Protein content of the left striatum in young adult male C57BL/6J mice [1-345 of 4492]

The striatum is a forebrain nucleus that handles movement, reward and habit learning, and it is a recurring site of change in autism models. Left striata were dissected on ice from 42-day-old wild-type male mice, with dissection order alternated between batches so that the time taken would not bias either side. Each specimen pooled tissue from two animals, and proteins were extracted in deoxycholate buffer and measured by label-free mass spectrometry.

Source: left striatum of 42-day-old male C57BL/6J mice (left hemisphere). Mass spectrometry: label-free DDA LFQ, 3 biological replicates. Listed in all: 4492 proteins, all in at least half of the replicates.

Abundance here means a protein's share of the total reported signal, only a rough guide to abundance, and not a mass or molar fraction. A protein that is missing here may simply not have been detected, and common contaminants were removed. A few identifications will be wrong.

Tuba1a/Tuba3a (Tubulin alpha-1A chain) [P68369]: 17000 ppm; Ckb (Creatine kinase B-type) [Q04447]: 14000 ppm; Tubb4b (Tubulin beta-4B chain) [P68372]: 13000 ppm; Atp1a3 (Sodium/potassium-transporting ATPase subunit alpha-3) [Q6PIC6]: 13000 ppm; Actg1 (Actin, cytoplasmic 2) [P63260]: 13000 ppm; Atp5f1b (ATP synthase F(1) complex catalytic subunit beta, mitochondrial) [P56480]: 13000 ppm; Sptan1 (Spna2 protein) [B9EKJ1]: 13000 ppm; Dpysl2 (Dihydropyrimidinase-related protein 2) [O08553]: 9400 ppm.
Hba (Hemoglobin subunit alpha) [P01942]: 9000 ppm; Cltc (Clathrin heavy chain 1) [Q68FD5]: 8800 ppm; Mbp (Myelin basic protein) [P04370]: 8500 ppm; Atp5f1a (ATP synthase F(1) complex subunit alpha, mitochondrial) [Q03265]: 8300 ppm; Sptbn1 (Spectrin beta chain, non-erythrocytic 1) [Q62261]: 8100 ppm; Aco2 (Aconitate hydratase, mitochondrial) [Q99KI0]: 7700 ppm; Gapdh (Glyceraldehyde-3-phosphate dehydrogenase) [P16858]: 7600 ppm; Cnp (2',3'-cyclic-nucleotide 3'-phosphodiesterase) [P16330]: 7600 ppm.
Stxbp1 (Syntaxin-binding protein 1) [O08599]: 7600 ppm; Eno2 (Gamma-enolase) [P17183]: 7500 ppm; Hspa8 (Heat shock cognate 71 kDa protein) [P63017]: 7200 ppm; Pkm (Pyruvate kinase PKM) [P52480]: 7200 ppm; Calm3/Calm2/Calm1/… (Calmodulin-3) [P0DP28]: 6700 ppm; Hbbt1 (Beta-globin) [A8DUK4]: 6600 ppm; Aldoa (Fructose-bisphosphate aldolase A) [P05064]: 6200 ppm; Mdh2 (Malate dehydrogenase, mitochondrial) [P08249]: 6100 ppm.
Syn1 (Synapsin-1) [O88935]: 6100 ppm; Eno1 (Alpha-enolase) [P17182]: 6000 ppm; Ppp3ca (Protein phosphatase 3 catalytic subunit alpha) [P63328]: 5600 ppm; Basp1 (Brain acid soluble protein 1) [Q91XV3]: 5100 ppm; Slc25a4 (ADP/ATP translocase 1) [P48962]: 5100 ppm; Ywhaz (14-3-3 protein zeta/delta) [P63101]: 5000 ppm; Tpi1 (Triosephosphate isomerase) [P17751]: 4900 ppm; Atp6v1a (V-type proton ATPase catalytic subunit A) [P50516]: 4800 ppm.
Ywhae (14-3-3 protein epsilon) [P62259]: 4800 ppm; Tubb3 (Tubulin beta-3 chain) [Q9ERD7]: 4700 ppm; Slc1a2 (Excitatory amino acid transporter 2) [P43006]: 4700 ppm; Cfl1 (Cofilin-1) [P18760]: 4600 ppm; Gpi (Glucose-6-phosphate isomerase) [P06745]: 4300 ppm; Dnm1 (Dynamin-1) [A0A0J9YUN4]: 4300 ppm; Camk2b (Calcium/calmodulin-dependent protein kinase type II subunit beta) [P28652]: 4300 ppm; Nefm (Neurofilament medium polypeptide) [P08553]: 4200 ppm.
Camk2a (Calcium/calmodulin-dependent protein kinase type II subunit alpha) [P11798]: 4100 ppm; Pgk1 (Phosphoglycerate kinase 1) [P09411]: 4100 ppm; Tubb2b (Tubulin beta-2B chain) [Q9CWF2]: 4000 ppm; Gnao1 (Guanine nucleotide-binding protein G(o) subunit alpha) [P18872]: 3900 ppm; Plp1 (Myelin proteolipid protein) [P60202]: 3900 ppm; Pgam1 (Phosphoglycerate mutase 1) [Q9DBJ1]: 3800 ppm; Hsp90ab1 (Heat shock protein HSP 90-beta) [P11499]: 3700 ppm; Atp1b1 (Sodium/potassium-transporting ATPase subunit beta-1) [P14094]: 3600 ppm.
Nsf (Vesicle-fusing ATPase) [P46460]: 3500 ppm; Dync1h1 (Cytoplasmic dynein 1 heavy chain 1) [Q9JHU4]: 3500 ppm; Crmp1 (Crmp1 protein) [Q6P1J1]: 3500 ppm; Got2 (Aspartate aminotransferase, mitochondrial) [P05202]: 3500 ppm; Map1a (Microtubule-associated protein 1A) [Q9QYR6]: 3400 ppm; Mtco2 (Cytochrome c oxidase subunit 2) [P00405]: 3300 ppm; Actn1 (Alpha actinin 1a) [A1BN54]: 3300 ppm; Abat (4-aminobutyrate aminotransferase, mitochondrial) [P61922]: 3200 ppm.
Mdh1 (Malate dehydrogenase, cytoplasmic) [P14152]: 3200 ppm; Got1 (Aspartate aminotransferase, cytoplasmic) [P05201]: 3200 ppm; Gnb1 (Guanine nucleotide-binding protein G(I)/G(S)/G(T) subunit beta-1) [P62874]: 3100 ppm; Ywhag (14-3-3 protein gamma) [P61982]: 3100 ppm; Vdac1 (Non-selective voltage-gated ion channel VDAC1) [Q60932]: 3100 ppm; Ppia (Peptidyl-prolyl cis-trans isomerase A) [P17742]: 3100 ppm; Tuba4a (Tubulin alpha-4A chain) [P68368]: 3000 ppm; Cox5a (Cytochrome c oxidase subunit 5A, mitochondrial) [P12787]: 3000 ppm.
Glul (Glutamine synthetase) [P15105]: 3000 ppm; Hist1h2bp/H2bc12/H2bc3/… (Histone H2B type 1-P) [Q8CGP2]: 2900 ppm; Gap43 (Neuromodulin) [P06837]: 2900 ppm; Ckmt1 (Creatine kinase U-type, mitochondrial) [P30275]: 2800 ppm; Cs (Citrate synthase, mitochondrial) [Q9CZU6]: 2800 ppm; Nefl (Neurofilament light polypeptide) [P08551]: 2800 ppm; Hk1 (Hexokinase-1) [P17710]: 2700 ppm; Ina (Alpha-internexin) [P46660]: 2700 ppm.
Tubb4a (Tubulin beta-4A chain) [Q9D6F9]: 2700 ppm; Uchl1 (Ubiquitin carboxyl-terminal hydrolase isozyme L1) [Q9R0P9]: 2600 ppm; Atp6v1b2 (V-type proton ATPase subunit B, brain isoform) [P62814]: 2600 ppm; Ldhb (L-lactate dehydrogenase B chain) [P16125]: 2600 ppm; Ppp2r1a (Serine/threonine-protein phosphatase 2A 65 kDa regulatory subunit A alpha isoform) [Q76MZ3]: 2600 ppm; Hist1h2ap/Hist1h2ao/Hist1h2an/… (Histone H2A type 1-P) [C0HKE9]: 2600 ppm; Snap91 (Clathrin coat assembly protein AP180) [Q61548]: 2500 ppm; Ap2b1 (AP-2 complex subunit beta) [Q9DBG3]: 2500 ppm.
Pebp1 (Phosphatidylethanolamine-binding protein 1) [P70296]: 2500 ppm; Syn2 (Synapsin-2) [Q64332]: 2400 ppm; Eef1a1 (Elongation factor 1-alpha 1) [P10126]: 2400 ppm; Map2 (Microtubule-associated protein 2) [P20357]: 2400 ppm; Syt1 (Synaptotagmin-1) [P46096]: 2300 ppm; Atp2b1 (Plasma membrane calcium-transporting ATPase 1) [G5E829]: 2300 ppm; Ncam1 (Neural cell adhesion molecule 1) [A0A0A6YY91]: 2200 ppm; Hsp90aa1 (Heat shock protein HSP 90-alpha) [P07901]: 2200 ppm.
Ank2 (Ankyrin-2) [Q8C8R3]: 2100 ppm; Hspd1 (60 kDa heat shock protein, mitochondrial) [P63038]: 2100 ppm; Snca (Alpha-synuclein) [O55042]: 2100 ppm; Uba1 (Ubiquitin-like modifier-activating enzyme 1) [Q02053]: 2100 ppm; Tubb5 (Tubulin beta-5 chain) [P99024]: 2100 ppm; Atp1a1 (Sodium/potassium-transporting ATPase subunit alpha-1) [Q8VDN2]: 2100 ppm; Pcmt1 (Protein-L-isoaspartate(D-aspartate) O-methyltransferase) [P23506]: 2000 ppm; Uqcrc1 (Cytochrome b-c1 complex subunit 1, mitochondrial) [Q9CZ13]: 2000 ppm.
Map1b (Microtubule-associated protein 1B) [P14873]: 2000 ppm; Atp1a2 (Sodium/potassium-transporting ATPase subunit alpha-2) [Q6PIE5]: 1900 ppm; Sptbn2 (Spectrin beta chain) [Q68FG2]: 1900 ppm; Atp5pd (ATP synthase peripheral stalk subunit d, mitochondrial) [Q9DCX2]: 1900 ppm; Septin5 (Septin-5) [Q9Z2Q6]: 1800 ppm; Vcp (Transitional endoplasmic reticulum ATPase) [Q01853]: 1800 ppm; Gdi1 (Rab GDP dissociation inhibitor alpha) [P50396]: 1800 ppm; Ppp1r1b (Protein phosphatase 1 regulatory subunit 1B) [Q60829]: 1800 ppm.
Atp5po (ATP synthase peripheral stalk subunit OSCP, mitochondrial) [Q9DB20]: 1700 ppm; Alb (Albumin) [P07724]: 1700 ppm; Dpysl3 (Dihydropyrimidinase-related protein 3) [Q62188]: 1700 ppm; Ndufs1 (NADH-ubiquinone oxidoreductase 75 kDa subunit, mitochondrial) [Q91VD9]: 1700 ppm; Uqcrc2 (Cytochrome b-c1 complex subunit 2, mitochondrial) [Q9DB77]: 1700 ppm; Ldha (L-lactate dehydrogenase A chain) [P06151]: 1600 ppm; Ppp3r1 (Calcineurin subunit B type 1) [Q63810]: 1600 ppm; Ap2a1 (AP-2 complex subunit alpha-1) [P17426]: 1600 ppm.
Oxct1 (Succinyl-CoA:3-ketoacid coenzyme A transferase 1, mitochondrial) [Q9D0K2]: 1600 ppm; Septin7 (Septin-7) [O55131]: 1600 ppm; Eef1a2 (Elongation factor 1-alpha 2) [P62631]: 1600 ppm; Snap25 (Synaptosomal-associated protein 25) [P60879]: 1600 ppm; Slc25a12 (Electrogenic aspartate/glutamate antiporter SLC25A12, mitochondrial) [Q8BH59]: 1500 ppm; Map6 (Microtubule-associated protein 6) [Q7TSJ2]: 1500 ppm; Pacsin1 (Protein kinase C and casein kinase substrate in neurons protein 1) [Q61644]: 1500 ppm; Tubb2a (Tubulin beta-2A chain) [Q7TMM9]: 1500 ppm.
Cntn1 (Contactin-1) [P12960]: 1500 ppm; Tuba1b (Tubulin alpha-1B chain) [P05213]: 1500 ppm; Cap1 (Adenylyl cyclase-associated protein 1) [P40124]: 1500 ppm; Arf3 (ADP-ribosylation factor 3) [P61205]: 1500 ppm; Dpysl5 (Dihydropyrimidinase-related protein 5) [Q9EQF6]: 1500 ppm; Thy1 (Thy-1 membrane glycoprotein) [P01831]: 1500 ppm; Sdha (Succinate dehydrogenase [ubiquinone] flavoprotein subunit, mitochondrial) [Q8K2B3]: 1500 ppm; Bsn (Protein bassoon) [O88737]: 1500 ppm.
Hspa4 (Heat shock 70 kDa protein 4) [Q61316]: 1400 ppm; Idh3a (Isocitrate dehydrogenase [NAD] subunit alpha, mitochondrial) [Q9D6R2]: 1400 ppm; Glud1 (Glutamate dehydrogenase 1, mitochondrial) [P26443]: 1400 ppm; Gdi2 (Rab GDP dissociation inhibitor beta) [Q61598]: 1400 ppm; Myh10 (Myosin-10) [Q5SV64]: 1400 ppm; Atp5f1d (ATP synthase F(1) complex subunit delta, mitochondrial) [Q9D3D9]: 1400 ppm; H4c1 (Histone H4) [P62806]: 1400 ppm; Atp2a2 (Sarcoplasmic/endoplasmic reticulum calcium ATPase 2) [O55143]: 1400 ppm.
Hpca (Neuron-specific calcium-binding protein hippocalcin) [P84075]: 1400 ppm; Pcp4 (Calmodulin regulator protein PCP4) [P63054]: 1400 ppm; Stx1b (Syntaxin-1B) [P61264]: 1400 ppm; Cox4i1 (Cytochrome c oxidase subunit 4 isoform 1, mitochondrial) [P19783]: 1400 ppm; Aldoc (Fructose-bisphosphate aldolase C) [P05063]: 1400 ppm; Plcb1 (1-phosphatidylinositol 4,5-bisphosphate phosphodiesterase beta-1) [Q9Z1B3]: 1400 ppm; Nme2 (Nucleoside diphosphate kinase B) [Q01768]: 1300 ppm; Slc25a3 (Solute carrier family 25 member 3) [Q8VEM8]: 1300 ppm.
Gda (Guanine deaminase) [Q9R111]: 1300 ppm; Atp6v0a1 (V-type proton ATPase 116 kDa subunit a 1) [Q9Z1G4]: 1300 ppm; Prkar2b (cAMP-dependent protein kinase type II-beta regulatory subunit) [P31324]: 1300 ppm; Rtn1 (Reticulon-1) [Q8K0T0]: 1300 ppm; Pdha1 (Pyruvate dehydrogenase E1 component subunit alpha, somatic form, mitochondrial) [P35486]: 1300 ppm; Acat1 (Acetyl-CoA acetyltransferase, mitochondrial) [Q8QZT1]: 1300 ppm; Ncdn (Neurochondrin) [Q9Z0E0]: 1300 ppm; Dld (Dihydrolipoyl dehydrogenase, mitochondrial) [O08749]: 1300 ppm.
Plec (Plectin) [Q9QXS1]: 1300 ppm; Ywhab (14-3-3 protein beta/alpha) [Q9CQV8]: 1300 ppm; Sod1 (Superoxide dismutase [Cu-Zn]) [P08228]: 1300 ppm; Hnrnpa2b1 (Heterogeneous nuclear ribonucleoproteins A2/B1) [O88569]: 1200 ppm; Fscn1 (Fascin) [Q61553]: 1200 ppm; Mapt (Microtubule-associated protein tau) [P10637]: 1200 ppm; Ndufa10 (NADH dehydrogenase [ubiquinone] 1 alpha subcomplex subunit 10, mitochondrial) [Q99LC3]: 1200 ppm; Ap2a2 (AP-2 complex subunit alpha-2) [P17427]: 1200 ppm.
Syngap1 (Ras/Rap GTPase-activating protein SynGAP) [F6SEU4]: 1200 ppm; Gnb2 (Guanine nucleotide-binding protein G(I)/G(S)/G(T) subunit beta-2) [P62880]: 1200 ppm; Fh (Fumarate hydratase, mitochondrial) [P97807]: 1200 ppm; Ndrg2 (Protein NDRG2) [Q9QYG0]: 1200 ppm; Prdx5 (Peroxiredoxin-5, mitochondrial) [P99029]: 1200 ppm; Gpm6a (Neuronal membrane glycoprotein M6-a) [P35802]: 1200 ppm; Rabep1 (Rab GTPase-binding effector protein 1) [O35551]: 1200 ppm; Dnm1l (Dynamin-1-like protein) [Q8K1M6]: 1200 ppm.
Mif (Macrophage migration inhibitory factor) [P34884]: 1200 ppm; Eef2 (Elongation factor 2) [P58252]: 1200 ppm; Napb (Beta-soluble NSF attachment protein) [P28663]: 1200 ppm; Tomm70 (Mitochondrial import receptor subunit TOM70) [Q9CZW5]: 1200 ppm; Ogdh (2-oxoglutarate dehydrogenase complex component E1) [Q60597]: 1200 ppm; Fkbp1a (Peptidyl-prolyl cis-trans isomerase FKBP1A) [P26883]: 1100 ppm; Actb (Uncharacterized protein) [Q3UBP6]: 1100 ppm; Ndufv1 (NADH dehydrogenase [ubiquinone] flavoprotein 1, mitochondrial) [Q91YT0]: 1100 ppm.
Gstm1 (Glutathione S-transferase Mu 1) [P10649]: 1100 ppm; Usp5 (Ubiquitin carboxyl-terminal hydrolase 5) [P56399]: 1100 ppm; Mag (Myelin-associated glycoprotein) [P20917]: 1100 ppm; Tnr (Tenascin-R) [Q8BYI9]: 1100 ppm; Phb1 (Prohibitin 1) [P67778]: 1100 ppm; Ppp1ca (Serine/threonine-protein phosphatase PP1-alpha catalytic subunit) [P62137]: 1100 ppm; Immt (MICOS complex subunit Mic60) [Q8CAQ8]: 1100 ppm; Atp6v1c1 (V-type proton ATPase subunit C 1) [Q9Z1G3]: 1100 ppm.
Calr (Calreticulin) [P14211]: 1100 ppm; Gls (Glutaminase kidney isoform, mitochondrial) [D3Z7P3]: 1100 ppm; Sirt2 (NAD-dependent protein deacetylase sirtuin-2) [Q8VDQ8]: 1100 ppm; Dlg4 (Disks large homolog 4) [Q62108]: 1100 ppm; Slc25a5 (ADP/ATP translocase 2) [P51881]: 1100 ppm; Tppp (Tubulin polymerization-promoting protein) [Q7TQD2]: 1100 ppm; Npepps (Puromycin-sensitive aminopeptidase) [Q11011]: 1100 ppm; Ywhaq (14-3-3 protein theta) [P68254]: 1100 ppm.
Fasn (Fatty acid synthase) [P19096]: 1100 ppm; Prdx6 (Peroxiredoxin-6) [O08709]: 1100 ppm; Rtn4 (Reticulon-4) [Q99P72]: 1000 ppm; Atp2b2 (Plasma membrane calcium-transporting ATPase 2) [Q9R0K7]: 1000 ppm; Prdx2 (Peroxiredoxin-2) [Q61171]: 1000 ppm; Tmsb4x (Thymosin beta-4) [P20065]: 1000 ppm; Add1 (Alpha-adducin) [Q9QYC0]: 1000 ppm; Cadm2 (Cell adhesion molecule 2) [Q8BLQ9]: 1000 ppm.
Pde1b (Dual specificity calcium/calmodulin-dependent 3',5'-cyclic nucleotide phosphodiesterase 1B) [Q01065]: 1000 ppm; Tkt (Transketolase) [P40142]: 1000 ppm; Cox6a1 (Cytochrome c oxidase subunit 6A1, mitochondrial) [P43024]: 1000 ppm; Pfkm (ATP-dependent 6-phosphofructokinase, muscle type) [P47857]: 1000 ppm; Epb41l3 (Band 4.1-like protein 3) [Q9WV92]: 1000 ppm; Idh3b (Isocitrate dehydrogenase) [Q91VA7]: 1000 ppm; Gstp1/Gstp2 (Glutathione S-transferase P 1) [P19157]: 980 ppm; Camkv (CaM kinase-like vesicle-associated protein) [Q3UHL1]: 960 ppm.
Rap1gds1 (Rap1 GTPase-GDP dissociation stimulator 1) [E9Q912]: 950 ppm; Mapk1 (Mitogen-activated protein kinase 1) [P63085]: 940 ppm; Tufm (Elongation factor Tu, mitochondrial) [Q8BFR5]: 940 ppm; Hmgb1 (High mobility group protein B1) [P63158]: 940 ppm; Nptn (Neuroplastin) [P97300]: 940 ppm; Myo5a (Unconventional myosin-Va) [Q99104]: 930 ppm; Dpysl4 (Dihydropyrimidinase-related protein 4) [O35098]: 920 ppm; Stx1a (Syntaxin-1A) [O35526]: 920 ppm.
Uqcrfs1 (Cytochrome b-c1 complex subunit Rieske, mitochondrial) [Q9CR68]: 920 ppm; Prkcb (Protein kinase C beta type) [P68404]: 910 ppm; Ca2 (Carbonic anhydrase 2) [P00920]: 910 ppm; Bin1 (Myc box-dependent-interacting protein 1) [O08539]: 910 ppm; Scrn1 (Secernin-1) [Q9CZC8]: 910 ppm; Amph (Amphiphysin) [Q7TQF7]: 910 ppm; Sfxn3 (Sideroflexin-3) [Q91V61]: 910 ppm; Arhgdia (Rho GDP-dissociation inhibitor 1) [Q99PT1]: 900 ppm.
Atp6v1e1 (V-type proton ATPase subunit E 1) [P50518]: 890 ppm; Actn2 (Alpha-actinin-2) [Q9JI91]: 890 ppm; Hspa12a (Heat shock 70 kDa protein 12A) [Q8K0U4]: 890 ppm; Opa1 (Dynamin-like GTPase OPA1, mitochondrial) [P58281]: 890 ppm; Sh3gl2 (Endophilin-A1) [Q62420]: 880 ppm; Ap2m1 (AP-2 complex subunit mu) [P84091]: 870 ppm; Pde10a (cAMP and cAMP-inhibited cGMP 3',5'-cyclic phosphodiesterase 10A) [Q8CA95]: 870 ppm; Hspa9 (Stress-70 protein, mitochondrial) [P38647]: 870 ppm.
Dmxl2 (DmX-like protein 2) [Q8BPN8]: 870 ppm; Synj1 (Synaptojanin-1) [Q8CHC4]: 870 ppm; Pc (Pyruvate carboxylase, mitochondrial) [Q05920]: 850 ppm; Dlat (Dihydrolipoyllysine-residue acetyltransferase component of pyruvate dehydrogenase complex, mitochondrial) [Q8BMF4]: 850 ppm; Rps27a (Ubiquitin-ribosomal protein eS31 fusion protein) [P62983]: 850 ppm; Sod2 (Superoxide dismutase [Mn], mitochondrial) [P09671]: 840 ppm; Cand1 (Cullin-associated NEDD8-dissociated protein 1) [Q6ZQ38]: 840 ppm; Add2 (Beta-adducin) [Q9QYB8]: 830 ppm.
Slc1a3 (Excitatory amino acid transporter 1) [P56564]: 830 ppm; Hsph1 (Heat shock protein 105 kDa) [Q61699]: 830 ppm; Hnrnpa3 (Heterogeneous nuclear ribonucleoprotein A3) [Q8BG05]: 830 ppm; Pclo (Protein piccolo) [Q9QYX7]: 820 ppm; Crym (Ketimine reductase mu-crystallin) [O54983]: 820 ppm; Tpm3 (Tropomyosin alpha-3 chain) [P21107]: 820 ppm; Gng7 (Guanine nucleotide-binding protein G(I)/G(S)/G(O) subunit gamma-7) [Q61016]: 820 ppm; Itpr1 (Inositol 1,4,5-trisphosphate-gated calcium channel ITPR1) [P11881]: 810 ppm.
Prdx1 (Peroxiredoxin-1) [P35700]: 810 ppm; Ppp2ca (Serine/threonine-protein phosphatase 2A catalytic subunit alpha isoform) [P63330]: 810 ppm; Vsnl1 (Visinin-like protein 1) [P62761]: 800 ppm; Pdhb (Pyruvate dehydrogenase E1 component subunit beta, mitochondrial) [Q9D051]: 800 ppm; Akap5 (A-kinase anchor protein 5) [D3YVF0]: 800 ppm; Ndufs2 (NADH dehydrogenase [ubiquinone] iron-sulfur protein 2, mitochondrial) [Q91WD5]: 800 ppm; Actr3 (Actin-related protein 3) [Q99JY9]: 800 ppm; Pde2a (cGMP-dependent 3',5'-cyclic phosphodiesterase) [Q922S4]: 800 ppm.
2010300C02Rik (RIKEN cDNA 2010300C02 gene) [E9Q3M9]: 800 ppm; Nfasc (Neurofascin) [A0A087WPX3]: 790 ppm; Coro1a (Coronin-1A) [O89053]: 790 ppm; Canx (Calnexin) [P35564]: 790 ppm; Slc8a2 (Sodium/calcium exchanger 2) [Q8K596]: 790 ppm; Hnrnpk (Heterogeneous nuclear ribonucleoprotein K) [P61979]: 780 ppm; Ndufa4 (Cytochrome c oxidase subunit NDUFA4) [Q62425]: 780 ppm; Atp6v0d1 (V-type proton ATPase subunit d 1) [P51863]: 780 ppm.
Nefh (Neurofilament heavy polypeptide) [P19246]: 770 ppm; Matr3 (Matrin-3) [Q8K310]: 770 ppm; Pfkp (ATP-dependent 6-phosphofructokinase, platelet type) [Q9WUA3]: 770 ppm; Acly (ATP-citrate synthase) [Q91V92]: 770 ppm; Stip1 (Stress-induced-phosphoprotein 1) [Q60864]: 760 ppm; Nckap1 (Nck-associated protein 1) [P28660]: 760 ppm; Hspa5 (Endoplasmic reticulum chaperone BiP) [P20029]: 760 ppm; Baiap2 (BAR/IMD domain-containing adapter protein 2) [Q8BKX1]: 750 ppm.
Sncb (Beta-synuclein) [Q91ZZ3]: 740 ppm; Aldh1a1 (Aldehyde dehydrogenase 1A1) [P24549]: 740 ppm; Thrap3 (Thyroid hormone receptor-associated protein 3) [Q569Z6]: 740 ppm; Sucla2 (Succinate--CoA ligase [ADP-forming] subunit beta, mitochondrial) [Q9Z2I9]: 740 ppm; Hnrnpu (Heterogeneous nuclear ribonucleoprotein U) [Q8VEK3]: 730 ppm; Pygb (Glycogen phosphorylase, brain form) [Q8CI94]: 730 ppm; Rab3a (Ras-related protein Rab-3A) [P63011]: 720 ppm; Syp (Synaptophysin) [Q62277]: 720 ppm.
Pdxk (Pyridoxal kinase) [Q8K183]: 700 ppm; Pdia3 (Protein disulfide-isomerase A3) [P27773]: 700 ppm; Gpd2 (Glycerol-3-phosphate dehydrogenase, mitochondrial) [Q64521]: 700 ppm; Dnajc6 (Auxilin) [Q80TZ3]: 700 ppm; Phf24 (PHD finger protein 24) [Q80TL4]: 700 ppm; Pafah1b2 (Platelet-activating factor acetylhydrolase IB subunit alpha2) [Q61206]: 690 ppm; Fat3 (Protocadherin Fat 3) [Q8BNA6]: 680 ppm, seen in 2 of 3; Rtn3 (Reticulon-3) [Q9ES97]: 680 ppm.
Ndufa9 (NADH dehydrogenase [ubiquinone] 1 alpha subcomplex subunit 9, mitochondrial) [Q9DC69]: 680 ppm; Cycs (Cytochrome c, somatic) [P62897]: 670 ppm; Aldh5a1 (Succinate-semialdehyde dehydrogenase, mitochondrial) [Q8BWF0]: 670 ppm; Septin11 (Septin-11) [Q8C1B7]: 670 ppm; Hsp90b1 (Endoplasmin) [P08113]: 670 ppm; Atp5f1c (ATP synthase F(1) complex subunit gamma, mitochondrial) [Q91VR2]: 670 ppm; Ap1b1 (AP-1 complex subunit beta-1) [O35643]: 670 ppm; Septin3 (Neuronal-specific septin-3) [Q9Z1S5]: 660 ppm.
Map2k1 (Dual specificity mitogen-activated protein kinase kinase 1) [P31938]: 660 ppm; Atp6v1h (V-type proton ATPase subunit H) [Q8BVE3]: 660 ppm; Cox5b (Cytochrome c oxidase subunit 5B, mitochondrial) [P19536]: 650 ppm; Vdac2 (Non-selective voltage-gated ion channel VDAC2) [Q60930]: 650 ppm; Ppp2r2a (Serine/threonine-protein phosphatase 2A 55 kDa regulatory subunit B alpha isoform) [Q6P1F6]: 650 ppm; Cend1 (Cell cycle exit and neuronal differentiation protein 1) [Q9JKC6]: 650 ppm; Hspe1 (10 kDa heat shock protein, mitochondrial) [Q64433]: 650 ppm; Ogdhl (Ogdhl protein) [B2RXT3]: 640 ppm.
Atp5pb (ATP synthase peripheral stalk subunit b, mitochondrial) [Q9CQQ7]: 640 ppm; Slc3a2 (Amino acid transporter heavy chain SLC3A2) [P10852]: 640 ppm; Cyc1 (Cytochrome c1, heme protein, mitochondrial) [Q9D0M3]: 640 ppm; Ak1 (Adenylate kinase isoenzyme 1) [Q9R0Y5]: 640 ppm; Cadps (Calcium-dependent secretion activator 1) [Q80TJ1]: 640 ppm; Th (Tyrosine 3-monooxygenase) [P24529]: 640 ppm; Dnajc13 (DnaJ heat shock protein family (Hsp40) member C13) [G3X922]: 630 ppm; Gnal (Guanine nucleotide-binding protein G(olf) subunit alpha) [Q8CGK7]: 630 ppm.
Ctnna2 (Catenin alpha-2) [Q61301]: 630 ppm; Calb1 (Calbindin) [P12658]: 630 ppm; Slc12a5 (Solute carrier family 12 member 5) [Q91V14]: 630 ppm; Slc25a22 (Mitochondrial glutamate carrier 1) [Q9D6M3]: 630 ppm; Hnrnpl (Heterogeneous nuclear ribonucleoprotein L) [Q3UMT7]: 620 ppm; Srcin1 (SRC kinase signaling inhibitor 1) [Q9QWI6]: 620 ppm; Dbn1 (Drebrin) [Q9QXS6]: 620 ppm; Idh3g (Isocitrate dehydrogenase [NAD] subunit gamma 1, mitochondrial) [P70404]: 620 ppm.
Wdr1 (WD repeat-containing protein 1) [O88342]: 610 ppm; Nrgn (Neurogranin) [P60761]: 610 ppm; Dlst (Dihydrolipoyllysine-residue succinyltransferase component of 2-oxoglutarate dehydrogenase complex, mitochondrial) [Q9D2G2]: 600 ppm; Park7 (Parkinson disease protein 7 homolog) [Q99LX0]: 600 ppm; Cox6b1 (Cytochrome c oxidase subunit 6B1) [P56391]: 600 ppm; Anxa6 (Annexin) [F8WIT2]: 600 ppm; Ppp1r7 (Protein phosphatase 1 regulatory subunit 7) [Q3UM45]: 600 ppm; Shank3 (SH3 and multiple ankyrin repeat domains protein 3) [Q4ACU6]: 590 ppm.
Hspa4l (Heat shock 70 kDa protein 4L) [P48722]: 590 ppm; Prkcg (Protein kinase C gamma type) [P63318]: 580 ppm; Alcam (CD166 antigen) [Q61490]: 580 ppm; Ppp1r9a (Protein phosphatase 1, regulatory (inhibitor) subunit 9A) [H3BKQ7]: 580 ppm; H3-3a/H3-5 (Histone H3.3) [P84244]: 580 ppm; Cyrib (CYFIP-related Rac1 interactor B) [Q921M7]: 570 ppm; Atp6v1g2 (V-type proton ATPase subunit G 2) [Q9WTT4]: 570 ppm; Cadm3 (Cell adhesion molecule 3) [Q99N28]: 570 ppm.
Cct3 (T-complex protein 1 subunit gamma) [P80318]: 570 ppm; Ddah1 (N(G),N(G)-dimethylarginine dimethylaminohydrolase 1) [Q9CWS0]: 570 ppm; Cyfip2 (Cytoplasmic FMR1-interacting protein 2) [Q5SQX6]: 570 ppm; Ndufs3 (NADH dehydrogenase [ubiquinone] iron-sulfur protein 3, mitochondrial) [Q9DCT2]: 570 ppm; Vapa (Vesicle-associated membrane protein-associated protein A) [Q9WV55]: 570 ppm; Gatd3 (Glutamine amidotransferase-like class 1 domain-containing protein 3, mitochondrial) [Q9D172]: 570 ppm; Cplx2 (Complexin-2) [P84086]: 570 ppm; Cap2 (Adenylyl cyclase-associated protein 2) [Q9CYT6]: 570 ppm.
Pcbp1 (Poly(rC)-binding protein 1) [P60335]: 570 ppm.

Cytoskeletal, glycolytic and mitochondrial energy proteins dominate the top, alongside neuronal markers such as gamma-enolase, synapsin-1, CaMKII alpha and beta, and the calcineurin catalytic subunit Ppp3ca. Myelin basic protein, CNPase and proteolipid protein come from myelinated fibre bundles that run through the striatum. Hemoglobin chains rank high because the tissue was not perfused and retains blood.